## Cmtm7, CKLF-like MARVEL transmembrane domain-containing protein 7, Mus musculus [Q9ESD6]

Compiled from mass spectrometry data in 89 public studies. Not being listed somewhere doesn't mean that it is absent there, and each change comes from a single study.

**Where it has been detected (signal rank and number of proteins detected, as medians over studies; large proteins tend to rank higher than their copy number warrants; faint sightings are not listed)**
- kidney glomerulus; no. 870 of 8800 (1 study)
- mast cells; no. 800 of 6600 (1 study)
- AML cells; no. 790 of 5600 (1 study)
- spinal cord macrophages; no. 1000 of 8400 (1 study)
- hematopoietic progenitor cells; no. 940 of 6600 (1 study)
- forearm bone; no. 980 of 6400 (1 study)
- femur; no. 980 of 6200 (1 study)
- podocytes; no. 820 of 3500 (1 study)
- pelvis; no. 1100 of 6100 (1 study)
- cultured microglia; no. 1200 of 7000 (1 study)
- γδT17 cells; no. 1200 of 6100 (1 study)
- bone marrow monocytes; no. 1100 of 4100 (1 study)
- Hoxb8-derived neutrophils; no. 1100 of 3900 (1 study)
- Hoxb8 progenitor cells; no. 1400 of 4800 (1 study)
- peritoneal mast cells; no. 1400 of 4700 (1 study)
- Ba/F3 cells; no. 1600 of 5300 (2 studies, 1400 to 1700)
- splenic red pulp macrophages; no. 1700 of 6400 (1 study)
- peritoneal macrophages; no. 1800 of 6800 (1 study)
- microglia; no. 1800 of 6700 (6 studies, 810 to 3600)
- BV-2 cells; no. 2100 of 8100 (1 study)
- liver-recruited macrophages; no. 1700 of 4600 (1 study)
- bone marrow inflammatory monocytes; no. 2000 of 6700 (1 study)
- IMG microglial cells; no. 2300 of 7700 (2 studies, 1200 to 3500)
- pre-B cells; no. 1500 of 3100 (1 study)
- blood progenitor cells; no. 2400 of 8300 (1 study)
- bone marrow neutrophils; no. 1700 of 4000 (3 studies, 1600 to 2200)
- osteoclasts; no. 1600 of 3500 (1 study)
- bone marrow pro/pre-B cells; no. 1800 of 4200 (1 study)
- CD4+ T cells; no. 2400 of 7400 (3 studies, 2400 to 4800)
- T cells; no. 2500 of 7400 (1 study)
- cytotoxic T cells; no. 2400 of 6600 (5 studies, 1500 to 3100)
- B cells; no. 2300 of 6000 (1 study)
- pancreatic cancer cells; no. 2500 of 7100 (1 study)
- MutuDC cells; no. 2500 of 6400 (1 study)
- bone marrow-derived macrophages; no. 2500 of 6300 (3 studies, 2200 to 4100)
- marginal zone B cells; no. 2200 of 4900 (1 study)
- splenic marginal zone B cells; no. 2200 of 4900 (1 study)
- calvarial osteoblasts; no. 2300 of 4800 (1 study)
- glomeruli; no. 3300 of 9700 (1 study)
- glomerulus; no. 2200 of 4200 (1 study)
- peritoneal exudate cells; no. 2300 of 4700 (1 study)
- Neuro-2a cells; no. 3000 of 7200 (2 studies, 1800 to 4100)
- Th2 cells; no. 3000 of 7100 (1 study)
- cortical GFP-negative cells; no. 2600 of 4700 (1 study)
- calvaria; no. 2600 of 4600 (1 study)
- embryonic stem cells; no. 2800 of 5300 (5 studies, 1100 to 3600)
- natural killer cells; no. 2600 of 4600 (1 study)
- CD8+ T cells; no. 3300 of 7100 (4 studies, 1500 to 3800)
- naive CD8+ T cells; no. 2700 of 4700 (2 studies, 2600 to 2700)
- lung neutrophils; no. 2600 of 4200 (1 study)
- pancreas; no. 3500 of 7400 (2 studies, 3400 to 3500)
- lineage-negative bone marrow cells; no. 2600 of 4000 (1 study)
- T-cell blasts; no. 2700 of 4100 (1 study)
- thoracic aorta; no. 3900 of 7900 (1 study)
- embryonic fibroblasts; no. 4100 of 8200 (5 studies, 1900 to 5500)
- heart; no. 3300 of 5400 (2 studies, 2700 to 4000)
- gastric epithelial cells; no. 3000 of 4400 (1 study)
- spleen B cells; no. 3600 of 5900 (2 studies, 2600 to 4500)
- spleen; no. 4300 of 8400 (2 studies, 3100 to 5500)
- preosteoclasts; no. 3800 of 5600 (1 study)
- colon; no. 5400 of 8800 (1 study)
- gonadal white adipocytes; no. 5100 of 7600 (1 study)
- ovary; no. 5400 of 7900 (1 study)
- subcutaneous adipose tissue; no. 5800 of 8700 (1 study)

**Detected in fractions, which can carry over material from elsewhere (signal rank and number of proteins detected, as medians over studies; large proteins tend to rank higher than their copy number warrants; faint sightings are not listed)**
- bone marrow-derived dendritic cells, phagosomes; no. 210 of 2300 (1 study)
- bone marrow, membranes; no. 720 of 8500 (1 study)
- T-cell blasts, exosomes; no. 960 of 3500 (1 study)

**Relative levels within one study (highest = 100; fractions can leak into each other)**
- microglia 100, cultured microglia 65, BV-2 cells 28
- fractions of 4T1 cells: motile vesicles 100, 2800 g pellet 54, blebbisomes 49, large extracellular vesicles 36, down to small extracellular vesicles 13

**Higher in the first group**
- Myc knockout vs control, in splenic follicular B cells from mice, sorted and activated in culture with anti-IgM and IL-4 for 24 h: 1.8x (n=3)
- rapamycin vs no rapamycin, both with anti-IgM + anti-CD40 + IL-4, in primary B cells from mouse lymph nodes, activated in culture: 2.1x (n=3)
- 4 weeks vs 1 week of age, in brain of C57BL/6J mice: 1.7x (n=9)
- treated vs untreated, in distal colon of mice: 1.5x (n=8)
- IgE and IL-4 vs untreated, in cultured primary mouse mast cells: 1.8x (n=4)
- IL-4 and IL-33 vs untreated, in cultured primary mouse mast cells: 1.7x (n=4)
- IgE, IL-4 and IL-33 vs untreated, in cultured primary mouse mast cells: 1.8x (n=4)
- 4 weeks vs 1 week of age, in spleen of C57BL/6J mice: 2x (n=10)
- fluvastatin pre-treatment vs none, both LPS + IL-4 in normal medium, in splenic B cells from adult C57BL/6J mice: 1.8x (n=4)

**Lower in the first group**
- LPS + IL-4 stimulation vs naive, in primary B cells from mouse lymph nodes, activated in culture: 2.1x (n=3)
- activated vs naive, in primary B cells from mouse lymph nodes: 2.6x (n=3)
- anti-IgM (40 h) vs naive, in B cells purified from lymph nodes of adult C57BL/6 mice: 2.6x (n=3)
- anti-IgM + anti-CD40 (40 h) vs naive, in B cells purified from lymph nodes of adult C57BL/6 mice: 2.6x (n=3)
- anti-IgM + anti-CD40 + IL-4 (40 h) vs naive, in B cells purified from lymph nodes of adult C57BL/6 mice: 2.5x (n=3)
- anti-IgM + IL-4 (40 h) vs naive, in B cells purified from lymph nodes of adult C57BL/6 mice: 2.5x (n=3)
- Compound 27 Elovl1 inhibitor (5 days) vs vehicle, in cytoplasmic fraction of bone marrow cells from INR leukemic mice co-cultured with bone marrow endothelial cells: 1.8x (n=3)
- Compound 27 Elovl1 inhibitor (7 days) vs vehicle, in membrane fraction of bone marrow cells from INR leukemic mice co-cultured with bone marrow endothelial cells: 1.8x (n=3)
- leukemia with homozygous mutant IL7R vs control pro/pre-B cells, in sorted CD45-intermediate B220-intermediate IgM-negative pro- and pre-B cell precursors from bone marrow of mice: 2.1x (n=3)
- CD3/CD28 stimulation for 48 h vs not stimulated, Foxk1 knockout, in CD8+ T cells from wild-type mice: 1.7x (n=4)
- serum/LIF steady state vs 2iL ground state, in mouse E14Tg2a embryonic stem cells: 3.2x (n=3)
- epiblast-like stem cells (72 h) vs 2iL ground state, in mouse E14Tg2a embryonic stem cells: quantified only in 2iL ground state (n=3)
- 2iL to serum/LIF for 1 day vs 2iL, in mouse E14Tg2a embryonic stem cells: 2.9x (n=3)
- 2iL to serum/LIF for 3 days vs 2iL, in mouse E14Tg2a embryonic stem cells: quantified only in 2iL ground state (n=3)
- 2iL to serum/LIF for 7 days vs 2iL, in mouse E14Tg2a embryonic stem cells: quantified only in 2iL ground state (n=3)
- 48 h vs 0 h, in mouse embryonic stem cell-derived gastruloids: quantified only in 0 h (n=3)
- 4 weeks vs 1 week of age, in kidney of C57BL/6J mice: 1.9x (n=10)
- APP NL-G-F knock-in vs wild type, 12 months old, in CD11b-positive microglia isolated from cerebrum of mice: 2.5x (n=3)
- cold (5 °C) vs thermoneutral (30 °C), 3 weeks, in subcutaneous white adipose tissue of male C57BL/6J mice: 1.6x (n=5)

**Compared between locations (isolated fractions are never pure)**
- MoVes vs small EVs, in extracellular vesicles from mouse 4T1 breast cancer cells: 8.5x higher (n=3)
- MoVes vs large EVs, in extracellular vesicles from mouse 4T1 breast cancer cells: 2.3x higher (n=3)
- sorted mast cells vs total peritoneal exudate cells, in Mus musculus: 7.1x higher (n=6)
- TIS vs parental cell lysate, in Mus musculus T-cell blasts: 8.3x higher (n=3)
- exosomes vs parental cell lysate, in Mus musculus T-cell blasts: 12x higher (n=3)

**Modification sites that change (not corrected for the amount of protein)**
- S5 phosphorylation (Q9ESD6): JAK2 V617F vs wild-type JAK2, both untreated, in mouse Ba/F3 pro-B cells expressing JAK2: 2.5x lower (n=4)